Label-free proteome of human BeWo b30 cells given DMSO vehicle [1-439 of 3954]

BeWo b30 cells come from a human gestational choriocarcinoma and are used to represent placental trophoblast in safety studies of drugs and herbal products. These cells were exposed for 48 h to 0.06% DMSO, the vehicle control for a lavender essential oil treatment, before whole-cell proteomic analysis.

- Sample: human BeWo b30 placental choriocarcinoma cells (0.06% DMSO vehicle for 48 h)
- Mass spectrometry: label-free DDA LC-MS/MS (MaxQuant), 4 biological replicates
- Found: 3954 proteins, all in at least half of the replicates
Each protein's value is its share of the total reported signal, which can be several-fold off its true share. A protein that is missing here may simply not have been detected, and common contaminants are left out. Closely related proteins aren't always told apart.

- ACTB [P60709]: 3.7%
- NPM1 [P06748]: 2.4%
- AHNAK [Q09666]: 2.4%
- KRT8 [Y-FGCZCont00229]: 1.8%
- HSPA5 [P11021]: 1.4%
- PDIA3 [P30101]: 1%
- TPM1 [P09493]: 0.96%
- H2BC15 [Q99877]: 0.92%
- KRT19 [P08727]: 0.84%
- CALR [P27797]: 0.82%
- HSPA8 [P11142]: 0.82%
- FLNB [O75369]: 0.81%
- NCL [P19338]: 0.8%
- KRT18 [Y-FGCZCont00087]: 0.78%
- HSPD1 [P10809]: 0.78%
- HSP90B1 [P14625]: 0.76%
- PRDX1 [Y-FGCZCont00099]: 0.75%
- TUBB4B [P68371]: 0.73%
- TUBA1C [Q9BQE3]: 0.72%
- H1-4 [P10412]: 0.7%
- HSPE1 [P61604]: 0.61%
- PPIA [P62937]: 0.61%
- TPI1 [P60174]: 0.61%
- ENO1 [P06733]: 0.6%
- ATP5F1B [P06576]: 0.56%
- HSPA9 [P38646]: 0.53%
- HNRNPK [P61978]: 0.51%
- PEBP1 [P30086]: 0.51%
- H1-5 [P16401]: 0.5%
- FLNA [P21333]: 0.48%
- HNRNPA2B1 [P22626]: 0.48%
- HSP90AA1 [P07900]: 0.48%
- CANX [P27824]: 0.47%
- H2AX [P16104]: 0.46%
- YWHAE [P62258]: 0.44%
- EEF1A1 [P68104]: 0.44%
- TUBB [P07437]: 0.42%
- MYL6 [P60660]: 0.41%
- MYH9 [P35579]: 0.41%
- ALDOA [P04075]: 0.4%
- TPM4 [P67936]: 0.4%
- CALU [O43852]: 0.4%
- P4HB [P07237]: 0.37%
- PDIA4 [P13667]: 0.36%
- LDHB [P07195]: 0.36%
- HNRNPD [Q14103]: 0.35%
- SPTAN1 [Q13813]: 0.34%
- NASP [P49321]: 0.34%
- ACTN4 [O43707]: 0.33%
- LCP1 [P13796]: 0.33%
- LMNB1 [P20700]: 0.33%
- SLC3A2 [P08195]: 0.32%
- RPLP1 [P05386]: 0.32%
- HNRNPA1 [P09651]: 0.32%
- CFL1 [P23528]: 0.31%
- PFN1 [P07737]: 0.31%
- MYL12A [P19105]: 0.3%
- GLO1 [Q04760]: 0.3%
- GAPDH [P04406]: 0.29%
- S100A11 [P31949]: 0.28%
- NME2 [P22392]: 0.28%
- EEF1B2 [P24534]: 0.27%
- ANXA5 [Y-FGCZCont00110]: 0.27%
- PRKCSH [P14314]: 0.26%
- RPS27A [Y-FGCZCont00482]: 0.26%
- KRT7 [Y-FGCZCont00440]: 0.26%
- HMGB1 [P09429]: 0.26%
- YWHAZ [P63104]: 0.26%
- HSP90AB1 [P08238]: 0.25%
- HNRNPA0 [Q13151]: 0.25%
- STIP1 [P31948]: 0.25%
- PDIA6 [Q15084]: 0.25%
- CALM3 [P0DP25]: 0.25%
- TAGLN2 [P37802]: 0.25%
- MDH2 [P40926]: 0.24%
- HNRNPA3 [P51991]: 0.24%
- TXN [Y-FGCZCont00251]: 0.24%
- PGK1 [P00558]: 0.24%
- SERBP1 [Q8NC51]: 0.23%
- LIMA1 [Q9UHB6]: 0.23%
- EEF2 [P13639]: 0.23%
- PGAM1 [P18669]: 0.22%
- MKI67 [P46013]: 0.22%
- PABPC1 [P11940]: 0.22%
- LAMC1 [P11047]: 0.21%
- ANXA2 [P07355]: 0.21%
- PTMA [P06454]: 0.21%
- PRDX2 [P32119]: 0.21%
- KHDRBS1 [Q07666]: 0.21%
- CALD1 [Q05682]: 0.2%
- HNRNPM [P52272]: 0.2%
- FASN [P49327]: 0.2%
- PRDX6 [P30041]: 0.2%
- SF3B2 [Q13435]: 0.2%
- SFPQ [P23246]: 0.19%
- HNRNPDL [O14979]: 0.19%
- G3BP1 [Q13283]: 0.19%
- CCT2 [P78371]: 0.19%
- TPR [P12270]: 0.19%
- LDHA [P00338]: 0.18%
- RRBP1 [Q9P2E9]: 0.18%
- HSPA1B [P0DMV9]: 0.18%
- ACTN1 [P12814]: 0.18%
- RPLP2 [P05387]: 0.18%
- FUBP1 [Q96AE4]: 0.18%
- SRSF1 [Q07955]: 0.18%
- TXNDC5 [Q8NBS9]: 0.17%
- YBX1 [P67809]: 0.17%
- HNRNPU [Q00839]: 0.17%
- HMGB2 [P26583]: 0.17%
- CBX3 [Q13185]: 0.17%
- TMSB10 [P63313]: 0.16%
- CTNNA1 [P35221]: 0.16%
- LASP1 [Q14847]: 0.16%
- TRIM28 [Q13263]: 0.16%
- LAMB1 [P07942]: 0.16%
- H4C1 [P62805]: 0.16%
- EEF1D [P29692]: 0.16%
- PHB1 [P35232]: 0.16%
- RCN1 [Q15293]: 0.16%
- HNRNPC [P07910]: 0.15%
- RCN2 [Q14257]: 0.15%
- KTN1 [Q86UP2]: 0.15%
- LRRC59 [Q96AG4]: 0.15%
- HDGF [P51858]: 0.15%
- ERP29 [P30040]: 0.15%
- UBE2L3 [P68036]: 0.15%
- TAF15 [Q92804]: 0.15%
- SRSF3 [P84103]: 0.15%
- DBI [P07108]: 0.15%
- MATR3 [P43243]: 0.14%
- HNRNPAB [Q99729]: 0.14%
- VCL [P18206]: 0.14%
- SYNCRIP [O60506]: 0.14%
- RPS21 [P63220]: 0.14%
- ATP1A1 [P05023]: 0.14%
- IQGAP1 [P46940]: 0.14%
- PKM [P14618]: 0.14%
- HNRNPH1 [P31943]: 0.14%
- CAPRIN1 [Q14444]: 0.14%
- COX5A [P20674]: 0.14%
- CCT5 [P48643]: 0.14%
- TUFM [P49411]: 0.14%
- PPA1 [Q15181]: 0.13%
- DSG2 [Q14126]: 0.13%
- ERH [P84090]: 0.13%
- PCBP1 [Q15365]: 0.13%
- RPS19 [P39019]: 0.13%
- HINT1 [P49773]: 0.13%
- SOD1 [Y-FGCZCont00148]: 0.13%
- PCNA [P12004]: 0.13%
- KHSRP [Q92945]: 0.13%
- PPP2R1A [P30153]: 0.13%
- HYOU1 [Q9Y4L1]: 0.13%
- EIF4B [P23588]: 0.12%
- EZR [P15311]: 0.12%
- TUBB6 [Q9BUF5]: 0.12%
- TPT1 [P13693]: 0.12%
- SET [Q01105]: 0.12%
- VCP [P55072]: 0.12%
- SSB [P05455]: 0.12%
- BASP1 [P80723]: 0.12%
- RPSA [P08865]: 0.12%
- LMNA [P02545]: 0.12%
- ST13 [P50502]: 0.12%
- TKT [P29401]: 0.12%
- DSP [P15924]: 0.12%
- UBE2N [P61088]: 0.12%
- NUCB1 [Q02818]: 0.12%
- ATP5PD [O75947]: 0.12%
- FUS [P35637]: 0.11%
- ISYNA1 [Q9NPH2]: 0.11%
- C1QBP [Q07021]: 0.11%
- KPNB1 [Q14974]: 0.11%
- RPS12 [P25398]: 0.11%
- MAP4 [P27816]: 0.11%
- SRSF2 [Q01130]: 0.11%
- ILF3 [Q12906]: 0.11%
- HMGB3 [O15347]: 0.11%
- FH [P07954]: 0.11%
- NME1 [P15531]: 0.11%
- CNPY2 [Q9Y2B0]: 0.11%
- PDLIM1 [O00151]: 0.11%
- RPLP0 [P05388]: 0.1%
- ATP5F1A [P25705]: 0.1%
- RBBP7 [Q16576]: 0.1%
- EEA1 [Q15075]: 0.1%
- PSMC6 [P62333]: 0.1%
- TBCA [O75347]: 0.1%
- DDX5 [P17844]: 0.1%
- SSBP1 [Q04837]: 0.1%
- HNRNPF [P52597]: 0.1%
- ANP32E [Q9BTT0]: 0.1%
- FKBP3 [Q00688]: 0.1%
- HNRNPL [P14866]: 0.1%
- PLS3 [P13797]: 0.098%
- ALYREF [Q86V81]: 0.098%
- CAST [P20810]: 0.097%
- SAFB [Q15424]: 0.094%
- PGRMC1 [O00264]: 0.093%
- TFRC [P02786]: 0.093%
- CCT3 [P49368]: 0.093%
- YWHAQ [P27348]: 0.093%
- TMPO [P42166]: 0.093%
- ATP1B3 [P54709]: 0.092%
- PTBP1 [P26599]: 0.092%
- CTTN [Q14247]: 0.091%
- DHX9 [Q08211]: 0.09%
- RPS25 [P62851]: 0.089%
- RPL17 [P18621]: 0.089%
- TMED9 [Q9BVK6]: 0.089%
- SRSF9 [Q13242]: 0.089%
- RPL12 [P30050]: 0.088%
- LMAN2 [Q12907]: 0.088%
- LRPPRC [P42704]: 0.088%
- RBBP4 [Q09028]: 0.088%
- TCOF1 [Q13428]: 0.088%
- VAMP8 [Q9BV40]: 0.088%
- GANAB [Q14697]: 0.087%
- CLIC1 [O00299]: 0.087%
- RPS28 [P62857]: 0.087%
- COX5B [P10606]: 0.087%
- SRRM2 [Q9UQ35]: 0.087%
- EIF5A [P63241]: 0.086%
- LRRFIP1 [Q32MZ4]: 0.086%
- PCMT1 [P22061]: 0.086%
- CDC42 [P60953]: 0.085%
- THRAP3 [Q9Y2W1]: 0.084%
- HSPA6 [P17066]: 0.084%
- SARNP [P82979]: 0.084%
- RBM8A [Q9Y5S9]: 0.084%
- FKBP1A [P62942]: 0.084%
- HSPA4 [P34932]: 0.084%
- SPTBN1 [Q01082]: 0.083%
- CD2AP [Q9Y5K6]: 0.082%
- PPM1G [O15355]: 0.082%
- BSG [P35613]: 0.082%
- CGN [Q9P2M7]: 0.081%
- TLN1 [Q9Y490]: 0.081%
- GSTP1 [P09211]: 0.081%
- PPIB [P23284]: 0.081%
- PHGDH [O43175]: 0.08%
- SRSF7 [Q16629]: 0.08%
- CCT6A [P40227]: 0.08%
- SLC2A3 [P11169]: 0.08%
- PARP1 [P09874]: 0.079%
- PARK7 [Q99497]: 0.079%
- ACO2 [Q99798]: 0.078%
- EIF4A1 [P60842]: 0.078%
- RAD23B [P54727]: 0.078%
- FSCN1 [Q16658]: 0.077%
- SUMO2 [P61956]: 0.077%
- SF3A1 [Q15459]: 0.077%
- NAP1L4 [Q99733]: 0.077%
- RPS14 [P62263]: 0.076%
- SFN [P31947]: 0.076%
- PA2G4 [Q9UQ80]: 0.076%
- NUTF2 [P61970]: 0.075%
- KPNA2 [P52292]: 0.075%
- ITGB1 [P05556]: 0.075%
- CNDP2 [Q96KP4]: 0.075%
- CTNND1 [O60716]: 0.074%
- NAP1L1 [P55209]: 0.074%
- IGF2BP1 [Q9NZI8]: 0.074%
- ITGB4 [P16144]: 0.073%
- CNN3 [Q15417]: 0.073%
- EPS15L1 [Q9UBC2]: 0.072%
- MANF [P55145]: 0.071%
- PSMC3 [P17980]: 0.071%
- HMGA1 [P17096]: 0.071%
- MDC1 [Q14676]: 0.07%
- SUB1 [P53999]: 0.07%
- UBAP2L [Q14157]: 0.07%
- HSPA2 [P54652]: 0.07%
- NONO [Q15233]: 0.07%
- DCTN2 [Q13561]: 0.07%
- XRCC5 [P13010]: 0.069%
- MYH10 [P35580]: 0.069%
- PSAP [P07602]: 0.069%
- GALNT2 [Q10471]: 0.069%
- PRRC2C [Q9Y520]: 0.069%
- GCSH [P23434]: 0.068%
- EIF4H [Q15056]: 0.068%
- SKP1 [P63208]: 0.068%
- MTHFD1 [P11586]: 0.068%
- TACC2 [O95359]: 0.067%
- ERP44 [Q9BS26]: 0.067%
- DNAJA1 [P31689]: 0.067%
- CAPZA1 [P52907]: 0.067%
- EIF5B [O60841]: 0.067%
- LMNB2 [Q03252]: 0.067%
- GLRX3 [O76003]: 0.067%
- PHPT1 [Q9NRX4]: 0.066%
- EIF4G1 [Q04637]: 0.066%
- CARHSP1 [Q9Y2V2]: 0.066%
- PDCD5 [O14737]: 0.065%
- ATP5PF [P18859]: 0.065%
- PRDX5 [P30044]: 0.065%
- LGALS3 [P17931]: 0.065%
- SRP14 [P37108]: 0.065%
- STRAP [Q9Y3F4]: 0.064%
- CRIP1 [P50238]: 0.064%
- RANBP1 [P43487]: 0.063%
- LRPAP1 [P30533]: 0.063%
- JPT1 [Q9UK76]: 0.063%
- CNN2 [Q99439]: 0.063%
- CCT8 [P50990]: 0.063%
- OLA1 [Q9NTK5]: 0.063%
- RPS3A [P61247]: 0.063%
- PSPC1 [Q8WXF1]: 0.062%
- SNX2 [O60749]: 0.062%
- TPD52L2 [O43399]: 0.062%
- ANP32A [P39687]: 0.062%
- IMPDH2 [P12268]: 0.061%
- SRSF6 [Q13247]: 0.061%
- DEK [P35659]: 0.061%
- DDX17 [Q92841]: 0.061%
- CDH1 [P12830]: 0.061%
- BANF1 [O75531]: 0.061%
- IDH1 [O75874]: 0.061%
- MAPRE1 [Q15691]: 0.06%
- H2BC3 [P33778]: 0.06%
- SH3GL1 [Q99961]: 0.06%
- TALDO1 [P37837]: 0.06%
- H3C1 [P68431]: 0.06%
- S100A10 [P60903]: 0.06%
- LIN28B [Q6ZN17]: 0.059%
- BTF3L4 [Q96K17]: 0.059%
- UBE2I [Y-FGCZCont00160]: 0.059%
- PSMA5 [P28066]: 0.059%
- PSMC1 [P62191]: 0.059%
- CHMP4B [Q9H444]: 0.058%
- RAB11B [Q15907]: 0.058%
- APEX1 [P27695]: 0.058%
- STMN1 [P16949]: 0.058%
- ACIN1 [Q9UKV3]: 0.057%
- CACYBP [Q9HB71]: 0.057%
- ATXN2L [Q8WWM7]: 0.057%
- BCLAF1 [Q9NYF8]: 0.057%
- NPEPPS [P55786]: 0.057%
- PLIN3 [O60664]: 0.057%
- YWHAB [P31946]: 0.057%
- EEF1G [P26641]: 0.056%
- HNRNPR [O43390]: 0.056%
- MRPL12 [P52815]: 0.055%
- RTCB [Q9Y3I0]: 0.055%
- COX4I1 [P13073]: 0.055%
- NUCKS1 [Q9H1E3]: 0.055%
- CKAP4 [Q07065]: 0.054%
- CLIP1 [P30622]: 0.054%
- UBA1 [P22314]: 0.054%
- VDAC1 [P21796]: 0.053%
- VAPA [Q9P0L0]: 0.053%
- GRSF1 [Q12849]: 0.053%
- ITGA6 [P23229]: 0.053%
- RPS5 [P46782]: 0.053%
- RPS15 [P62841]: 0.052%
- RBMX [P38159]: 0.052%
- TPM3 [P06753]: 0.052%
- RPS20 [P60866]: 0.052%
- AARS1 [P49588]: 0.052%
- TCP1 [P17987]: 0.051%
- RTRAF [Q9Y224]: 0.051%
- JPT2 [Q9H910]: 0.051%
- MSH5 [O43196]: 0.051%
- CCT4 [P50991]: 0.051%
- CSTF2 [P33240]: 0.051%
- SRSF10 [O75494]: 0.051%
- ALDH2 [P05091]: 0.051%
- NUMA1 [Q14980]: 0.05%
- SDHB [P21912]: 0.05%
- KIAA1217 [Q5T5P2]: 0.05%
- SNX5 [Q9Y5X3]: 0.05%
- GDI2 [P50395]: 0.05%
- NSFL1C [Q9UNZ2]: 0.05%
- XRCC6 [P12956]: 0.05%
- DNAJC8 [O75937]: 0.05%
- CLTC [Q00610]: 0.05%
- PAK2 [Q13177]: 0.049%
- CAP1 [Q01518]: 0.049%
- SF3A3 [Q12874]: 0.049%
- CTSC [P53634]: 0.049%
- RUVBL1 [Q9Y265]: 0.049%
- LUC7L2 [Q9Y383]: 0.049%
- PSMA7 [O14818]: 0.049%
- FUBP3 [Q96I24]: 0.049%
- SNRNP70 [P08621]: 0.049%
- NUDC [Q9Y266]: 0.049%
- SLC2A1 [P11166]: 0.049%
- DSTN [P60981]: 0.048%
- NLRP2 [Q9NX02]: 0.048%
- RBM3 [P98179]: 0.048%
- SHTN1 [A0MZ66]: 0.048%
- EDF1 [O60869]: 0.048%
- HNRNPH3 [P31942]: 0.048%
- CLTA [P09496]: 0.047%
- SNU13 [P55769]: 0.047%
- SERPINB9 [P50453]: 0.047%
- PTGES3 [Q15185]: 0.047%
- DNAJA2 [O60884]: 0.047%
- HEBP2 [Q9Y5Z4]: 0.047%
- PPP1R12A [O14974]: 0.047%
- SF1 [Q15637]: 0.047%
- GOT1 [P17174]: 0.046%
- NUP153 [P49790]: 0.046%
- GLDC [P23378]: 0.046%
- TCERG1 [O14776]: 0.046%
- CUTA [O60888]: 0.046%
- RPS17 [P08708]: 0.046%
- CLINT1 [Q14677]: 0.045%
- TPX2 [Q9ULW0]: 0.045%
- DDX39B [Q13838]: 0.045%
- USP14 [P54578]: 0.045%
- CCDC47 [Q96A33]: 0.044%
- YWHAH [Q04917]: 0.044%
- NHERF1 [O14745]: 0.044%
- HSBP1 [O75506]: 0.044%
- PAICS [P22234]: 0.044%
- AKR1B1 [P15121]: 0.044%
- RAN [P62826]: 0.044%
- IDH2 [P48735]: 0.044%
- DBN1 [Q16643]: 0.043%
- EIF1 [P41567]: 0.043%
- SNW1 [Q13573]: 0.043%
- H2AZ2 [Q71UI9]: 0.043%
- NACA [E9PAV3]: 0.043%
- BTF3 [P20290]: 0.043%
- TMOD3 [Q9NYL9]: 0.043%
- OS9 [Q13438]: 0.043%
- SEPTIN2 [Q15019]: 0.043%
- PSME1 [Q06323]: 0.042%
- HSPH1 [Q92598]: 0.042%
- FKBP4 [Q02790]: 0.042%
- IGF2BP3 [O00425]: 0.042%
- SON [P18583]: 0.042%
- USP5 [P45974]: 0.042%
- VDAC2 [P45880]: 0.042%
- RIF1 [Q5UIP0]: 0.042%
- DNAJB11 [Q9UBS4]: 0.042%

Keratins 8, 18 and 19 rank among the top entries, marking the simple epithelial character of the line. Nucleophosmin, BiP, calreticulin and the mitochondrial chaperonins HSP60 and HSP10 are also highly ranked, as is common in fast-growing tumour-derived cells.